Title: CL 82:1

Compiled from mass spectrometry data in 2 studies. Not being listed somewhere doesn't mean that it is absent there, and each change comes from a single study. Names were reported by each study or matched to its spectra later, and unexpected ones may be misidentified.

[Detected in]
- kidney (Mus musculus)	1 study
- blood plasma (Mus musculus)	1 study
- retina (Mus musculus)	1 study
- sciatic nerve (Mus musculus)	1 study
- liver (Mus musculus)	1 study